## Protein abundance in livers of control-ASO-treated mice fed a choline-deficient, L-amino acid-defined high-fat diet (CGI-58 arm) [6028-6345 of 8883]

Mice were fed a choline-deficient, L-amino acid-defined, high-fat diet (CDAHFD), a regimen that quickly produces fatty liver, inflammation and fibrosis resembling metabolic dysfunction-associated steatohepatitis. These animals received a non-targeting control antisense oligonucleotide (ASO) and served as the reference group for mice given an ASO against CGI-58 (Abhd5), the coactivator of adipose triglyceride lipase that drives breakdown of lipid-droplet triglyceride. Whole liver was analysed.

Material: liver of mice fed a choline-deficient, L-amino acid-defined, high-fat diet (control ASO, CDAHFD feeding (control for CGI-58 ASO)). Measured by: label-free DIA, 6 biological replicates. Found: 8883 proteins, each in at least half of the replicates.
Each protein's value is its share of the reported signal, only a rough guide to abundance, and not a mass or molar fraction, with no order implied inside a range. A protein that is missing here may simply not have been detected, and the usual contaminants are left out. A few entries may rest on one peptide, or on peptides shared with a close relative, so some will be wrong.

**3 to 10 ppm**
- 2310061I04Rik RIKEN cDNA 2310061I04 gene
- Abcc1 Multidrug resistance-associated protein 1
- Akap10 A-kinase anchor protein 10, mitochondrial
- Akap8l A-kinase anchor protein 8-like
- Ammecr1l AMMECR1-like protein
- Anapc7 Anaphase-promoting complex subunit 7
- Apol7a Apolipoprotein L 7a
- Arhgap21 Rho GTPase-activating protein 21
- Ark2n Protein ARK2N
- Arsg Arylsulfatase G
- Atg2b Autophagy-related protein 2 homolog B
- Atp6ap2 Renin receptor
- Axl Tyrosine-protein kinase receptor UFO
- Bod1l Biorientation of chromosomes in cell division protein 1-like 1
- Bok Bcl-2-related ovarian killer protein
- Bud13 BUD13 homolog
- Cacna2d1 Voltage-dependent calcium channel subunit alpha-2/delta-1
- Card6 Caspase recruitment domain family, member 6
- Caskin2 Caskin-2
- Ccdc134 Coiled-coil domain-containing protein 134
- Ccm2 Cerebral cavernous malformations protein 2 homolog
- Cd34 Hematopoietic progenitor cell antigen CD34
- Clca3a1 Calcium-activated chloride channel regulator 3A-1
- Cnot4 CCR4-NOT transcription complex subunit 4
- Cplx2/Cplx1 Complexin-2
- Csl Citrate synthase
- Cyp2d11 Cytochrome P450 2D11
- Dab2ip Disabled homolog 2-interacting protein
- Dapk3 Death-associated protein kinase 3
- Dcun1d3 DCN1-like protein 3
- Ddhd2 Triacylglycerol hydrolase DDHD2
- Defa20 Alpha-defensin 20
- Dipk1a Divergent protein kinase domain 1A
- Dnaja4 DnaJ homolog subfamily A member 4
- Dnajc28 DnaJ homolog subfamily C member 28
- Dnase1l3 Deoxyribonuclease gamma
- Dvl1 Segment polarity protein dishevelled homolog DVL-1
- Enpp6 Glycerophosphocholine cholinephosphodiesterase ENPP6
- Esrra Steroid hormone receptor ERR1
- F8a1 40-kDa huntingtin-associated protein
- Fam169b Protein FAM169B
- Fbn1 Fibrillin-1
- Fbxo38 F-box only protein 38
- Fbxo7 F-box only protein 7
- Fgfr1op2 FGFR1 oncogene partner 2 homolog
- Gatc Glutamyl-tRNA(Gln) amidotransferase subunit C, mitochondrial
- Gbp5 Guanylate-binding protein 5
- Gemin2 Gem-associated protein 2
- Gemin4 Gem (Nuclear organelle) associated protein 4
- Gnl2 Nucleolar GTP-binding protein 2
- Gpsm3 G-protein-signaling modulator 3
- Gtf2e2 General transcription factor IIE subunit 2
- Gtf2h3 General transcription factor IIH subunit 3
- Homer1 Homer protein homolog 1
- Homer3 Homer protein homolog 3
- Hycc2 Hyccin 2
- Ids Iduronate 2-sulfatase
- Ift20 Intraflagellar transport protein 20 homolog
- Ighv1-47 Immunoglobulin heavy variable 1-47
- Ighv6-6 Immunoglobulin heavy variable 6-6
- Ighv7-3 Immunoglobulin heavy variable 7-3
- Igkc Immunoglobulin kappa constant
- Igkv2-137 Ig kappa chain V-II region 7S34.1
- Inhbe Inhibin beta E chain
- Ints14 Integrator complex subunit 14
- Kctd12b Potassium channel tetramerisation domain containing 12b
- Khnyn Protein KHNYN
- Kidins220 Kinase D-interacting substrate 220
- Kif3a/Kif3b Kinesin-like protein KIF3A
- Klb Beta-klotho
- Lats1 Serine/threonine-protein kinase LATS1
- Lipt2 Octanoyl-[acyl-carrier-protein]:protein N-octanoyltransferase LIPT2, mitochondrial
- Lrrc41 Leucine-rich repeat-containing protein 41
- Map2k7 Dual specificity mitogen-activated protein kinase kinase 7
- Mdn1 Midasin
- Mfsd5 Molybdate-anion transporter
- Mical2 [F-actin]-monooxygenase MICAL2
- Nbn Nibrin
- Ncdn Neurochondrin
- Nkap NF-kappa-B-activating protein
- Nmd3 60S ribosomal export protein NMD3
- Nos3 Nitric oxide synthase 3
- Nrf1 Nuclear respiratory factor 1
- Oas3 2'-5'-oligoadenylate synthase 3
- Patl1 Protein PAT1 homolog 1
- Pcolce Procollagen C-endopeptidase enhancer 1
- Pde8a High affinity cAMP-specific and IBMX-insensitive 3',5'-cyclic phosphodiesterase 8A
- Pdpr Pyruvate dehydrogenase phosphatase regulatory subunit, mitochondrial
- Pgpep1 Pyroglutamyl-peptidase 1
- Phc2 Polyhomeotic-like protein 2
- Phf11 PHD finger protein 11
- Phf23 PHD finger protein 23
- Pigb GPI alpha-1,2-mannosyltransferase 3
- Pilra Paired immunoglobulin-like type 2 receptor alpha
- Plekha2 Pleckstrin homology domain-containing family A member 2
- Polg2 DNA polymerase subunit gamma-2
- Polr2i DNA-directed RNA polymerase II subunit RPB9
- Pou2f3/Pou2f1/Pou2f2 POU domain, class 2, transcription factor 3
- Ppara Peroxisome proliferator-activated receptor alpha
- Ppp1r37 Protein phosphatase 1 regulatory subunit 37
- Praf2 PRA1 family protein 2
- Prkci Protein kinase C iota type
- Proz Vitamin K-dependent protein Z
- Prpf38b Pre-mRNA-splicing factor 38B
- Q91WD4 UPF0415 protein C7orf25 homolog
- Repin1 DNA-binding protein REPIN1
- Rhbdd1 Rhomboid-related protein 4
- Rtn1 Reticulon-1
- Sash3 SAM and SH3 domain-containing protein 3
- Sdad1 Protein SDA1 homolog
- Sema4a Semaphorin-4A
- Serinc5 Serine incorporator 5
- Setdb1 Histone-lysine N-methyltransferase SETDB1
- Sf3b4 Splicing factor 3B subunit 4
- Slc1a5 Neutral amino acid transporter B(0)
- Smg6 Telomerase-binding protein EST1A
- Smim8 Small integral membrane protein 8
- Smug1 Single-strand selective monofunctional uracil DNA glycosylase
- Snx33 Sorting nexin-33
- Spout1 28S rRNA (uridine-N(3))-methyltransferase
- Sumf1 Formylglycine-generating enzyme
- Supt3 SPT3, SAGA and STAGA complex component
- Taf5 Transcription initiation factor TFIID subunit 5
- Tbx3 T-box transcription factor TBX3
- Tdrkh Tudor and KH domain-containing protein
- Tent4b Terminal nucleotidyltransferase 4B
- Tes Testin
- Tgs1 Trimethylguanosine synthase
- Tlr2 Toll-like receptor 2
- Tmem123 Porimin
- Tnrc6b Trinucleotide repeat-containing gene 6B protein
- Ttc13 Tetratricopeptide repeat domain 13
- Tut4 Terminal uridylyltransferase 4
- Ubiad1 UbiA prenyltransferase domain-containing protein 1
- Uhrf1bp1 UHRF1 (ICBP90) binding protein 1
- Ulk3 Serine/threonine-protein kinase ULK3
- Urb1 Nucleolar pre-ribosomal-associated protein 1
- Usp6nl USP6 N-terminal-like protein
- Uxs1 UDP-glucuronic acid decarboxylase 1
- Vamp3 Vesicle-associated membrane protein 3
- Wdr59 GATOR2 complex protein WDR59
- Wipf2 WAS/WASL-interacting protein family member 2
- Zbtb44 Zinc finger and BTB domain-containing protein 44
- Zhx1 Zinc fingers and homeoboxes protein 1
- Znf281 Zinc finger protein 281

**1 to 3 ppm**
- Acbd6 Acyl-CoA-binding domain-containing protein 6
- Acvr1 Activin receptor type-1
- Ago4/Ago3 Protein argonaute-4
- Ambra1 Activating molecule in BECN1-regulated autophagy protein 1
- Ankrd49 Ankyrin repeat domain-containing protein 49
- Ap1g2 AP-1 complex subunit gamma-like 2
- Ap5z1 AP-5 complex subunit zeta-1
- Arhgef5 Rho guanine nucleotide exchange factor 5
- Asap2 Arf-GAP with SH3 domain, ANK repeat and PH domain-containing protein 2
- Asf1a Histone chaperone ASF1A
- Atg13 Autophagy-related protein 13
- Bet1l BET1-like protein
- Blzf1 Golgin-45
- Bud23 18S rRNA (guanine-N(7))-methyltransferase
- Ccpg1 Cell cycle progression protein 1
- Ccser2 Serine-rich coiled-coil domain-containing protein 2
- Cct6b T-complex protein 1 subunit zeta-2
- Cd93 Complement component C1q receptor
- Cdk1 Cyclin-dependent kinase 1
- Cdk2ap1 Cyclin-dependent kinase 2-associated protein 1
- Cgref1 Cell growth regulator with EF hand domain protein 1
- Chd2 Chromodomain-helicase-DNA-binding protein 2
- Clcn5 H(+)/Cl(-) exchange transporter 5
- Cntfr Ciliary neurotrophic factor receptor subunit alpha
- Colec10 Collectin-10
- Cptp Ceramide-1-phosphate transfer protein
- Crebbp Histone lysine acetyltransferase CREBBP
- Crtap Cartilage-associated protein
- Crym Ketimine reductase mu-crystallin
- Ctc1 CST complex subunit CTC1
- Custos Protein CUSTOS
- Cyb5r4 Cytochrome b5 reductase 4
- Cyld Ubiquitin carboxyl-terminal hydrolase CYLD
- Dcp1a mRNA-decapping enzyme 1A
- Ddx31 ATP-dependent DNA helicase DDX31
- Dhx57 Putative ATP-dependent RNA helicase DHX57
- Dip2c Disco interacting protein 2 homolog C
- Dnajb14 DnaJ homolog subfamily B member 14
- Dnttip1 Deoxynucleotidyltransferase terminal-interacting protein 1
- Dus1l tRNA-dihydrouridine(16/17) synthase [NAD(P)(+)]-like
- Ecd Protein ecdysoneless homolog
- Ehmt2 Histone-lysine N-methyltransferase EHMT2
- Eif2ak3 Eukaryotic translation initiation factor 2-alpha kinase 3
- Eif4e3 Eukaryotic translation initiation factor 4E type 3
- Eif4ebp2 Eukaryotic translation initiation factor 4E-binding protein 2
- Elp5 Elongator complex protein 5
- Eps8 Epidermal growth factor receptor kinase substrate 8
- Erf ETS domain-containing transcription factor ERF
- Esf1 ESF1 homolog
- Exd2 Exonuclease 3'-5' domain-containing protein 2
- Ext2 Exostosin-2
- Fam25a Protein FAM25A
- Fam8a1 Family with sequence similarity 8, member A1
- Fbln2 Fibulin-2
- Fbxl4 F-box/LRR-repeat protein 4
- Fgd4 FYVE, RhoGEF and PH domain-containing protein 4
- Frmd4b FERM domain-containing protein 4B
- Ftsj1 tRNA (cytidine(32)/guanosine(34)-2'-O)-methyltransferase
- Gab1 GRB2-associated-binding protein 1
- Gimap8 GTPase IMAP family member 8
- Gimap9 GTPase IMAP family member 9
- Glrx2 Glutaredoxin-2, mitochondrial
- Gm6710 Predicted gene 14391
- Gp1bb Platelet glycoprotein Ib beta chain
- Gpatch11 G patch domain-containing protein 11
- H2-DMb1 Class II histocompatibility antigen, M beta 1 chain
- H2-Eb1 H-2 class II histocompatibility antigen, E-Q beta chain
- Haus8 HAUS augmin-like complex subunit 8
- Hemk2 Methyltransferase HEMK2
- Homer2 Homer protein homolog 2
- Hs2st1 Heparan sulfate 2-O-sulfotransferase 1
- Hunk Hormonally up-regulated neu tumor-associated kinase
- Il18bp Interleukin-18-binding protein
- Ints12 Integrator complex subunit 12
- Ints2 Integrator complex subunit 2
- Kat7 Histone acetyltransferase KAT7
- Kdm1b Lysine-specific histone demethylase 1B
- Kin DNA/RNA-binding protein KIN17
- Klhl25 Kelch-like protein 25
- Leng1 Leukocyte receptor cluster member 1 homolog
- Lpxn Leupaxin
- Ly86 Lymphocyte antigen 86
- Maged1 Melanoma-associated antigen D1
- Mbd1 Methyl-CpG-binding domain protein 1
- Med14 Mediator of RNA polymerase II transcription subunit 14
- Med17 Mediator of RNA polymerase II transcription subunit 17
- Med23 Mediator of RNA polymerase II transcription subunit 23
- Mettl3 N(6)-adenosine-methyltransferase catalytic subunit METTL3
- Morc3 MORC family CW-type zinc finger protein 3
- Mrm3 rRNA methyltransferase 3, mitochondrial
- Mthfr Methylenetetrahydrofolate reductase (NADPH)
- Mtmr3 Phosphatidylinositol-3,5-bisphosphate 3-phosphatase MTMR3
- Mtmr6 Phosphatidylinositol-3,5-bisphosphate 3-phosphatase MTMR6
- Mtrf1 Peptide chain release factor 1, mitochondrial
- Mxra8 Matrix remodeling-associated protein 8
- Myo10 Unconventional myosin-X
- Nav2 Neuron navigator 2
- Ndc1 Nucleoporin NDC1
- Nfatc1 Nuclear factor of activated T-cells, cytoplasmic 1
- Noa1 Nitric oxide-associated protein 1
- Npr1 Atrial natriuretic peptide receptor 1
- P20040 H-2 class II histocompatibility antigen, E-Q beta chain
- Pak1 Serine/threonine-protein kinase PAK 1
- Pals1 Protein PALS1
- Pdk3 [Pyruvate dehydrogenase (acetyl-transferring)] kinase isozyme 3, mitochondrial
- Pdss1 All trans-polyprenyl-diphosphate synthase PDSS1
- Pigx GPI alpha-1,4-mannosyltransferase I, stabilizing subunit
- Plcl2 Inactive phospholipase C-like protein 2
- Pld1 Phospholipase D1
- Polr1e DNA-directed RNA polymerase I subunit RPA49
- Polr3c DNA-directed RNA polymerase III subunit RPC3
- Ppm1h Protein phosphatase 1H
- Ppp6r2 Serine/threonine-protein phosphatase 6 regulatory subunit 2
- Ptrhd1 Putative peptidyl-tRNA hydrolase PTRHD1
- Q99KU6 Bombesin receptor-activated protein C6orf89 homolog
- Rab20 Ras-related protein Rab-20
- Rab3il1 Guanine nucleotide exchange factor for Rab-3A
- Rasgrp2 RAS guanyl-releasing protein 2
- Rbm34 RNA-binding protein 34
- Rchy1 RING finger and CHY zinc finger domain-containing protein 1
- Retreg1 Reticulophagy regulator 1
- Ripor1 Rho family-interacting cell polarization regulator 1
- Rnaseh2b Ribonuclease H2 subunit B
- Rnf149 E3 ubiquitin-protein ligase RNF149
- RO60 RNA-binding protein Ro60
- Rps6ka4 Ribosomal protein S6 kinase alpha-4
- Rpusd2 Pseudouridylate synthase RPUSD2
- Rreb1 Ras-responsive element-binding protein 1
- Rrp1b Ribosomal RNA processing protein 1 homolog B
- Rrp8 Ribosomal RNA-processing protein 8
- Sap130 Histone deacetylase complex subunit SAP130
- Scaf4 SR-related and CTD-associated factor 4
- Scarf2 Scavenger receptor class F member 2
- Serpina11 Serpin A11
- Serpina7 Thyroxine-binding globulin
- Sf3b5 Splicing factor 3B subunit 5
- Sipa1l2/Sipa1l1/Sipa1l3 Signal-induced proliferation-associated 1-like protein 2
- Slc26a11 Sodium-independent sulfate anion transporter
- Slc35a1 CMP-sialic acid transporter
- Slc37a2 Glucose-6-phosphate exchanger SLC37A2
- Slc9a1 Sodium/hydrogen exchanger 1
- Smarcc1 SWI/SNF complex subunit SMARCC1
- Sncg Gamma-synuclein
- Snrnp27 U4/U6.U5 small nuclear ribonucleoprotein 27 kDa protein
- Soat1 Sterol O-acyltransferase 1
- Sox5 Transcription factor SOX-5
- Spint2 Kunitz-type protease inhibitor 2
- Srsf11 Serine and arginine-rich splicing factor 11
- Taf5l TAF5-like RNA polymerase II p300/CBP-associated factor-associated factor 65 kDa subunit 5L
- Tbc1d1 TBC1 domain family member 1
- Thbs4 Thrombospondin-4
- Tmem65 Transmembrane protein 65
- Tnip1 TNFAIP3-interacting protein 1
- Tob1 Protein Tob1
- Trio Triple functional domain protein
- Tsen54 tRNA-splicing endonuclease subunit Sen54
- Tspan8 Tetraspanin-8
- Ttl Tubulin--tyrosine ligase
- Tubgcp3 Gamma-tubulin complex component 3
- Usp32 Ubiquitin carboxyl-terminal hydrolase 32
- Usp34 Ubiquitin carboxyl-terminal hydrolase 34
- Usp48 Ubiquitin carboxyl-terminal hydrolase 48
- Utp11 Probable U3 small nucleolar RNA-associated protein 11
- Vhl von Hippel-Lindau disease tumor suppressor
- Virma Protein virilizer homolog
- Wdsub1 WD repeat, SAM and U-box domain-containing protein 1
- Whr1 Winged helix repair factor 1
- Wls Protein wntless homolog
- Zfand2b AN1-type zinc finger protein 2B
- Zfand3 AN1-type zinc finger protein 3
- Zkscan3 Zinc finger protein with KRAB and SCAN domains 3
- Znf22 Zinc finger protein 22
- Znf830 Zinc finger protein 830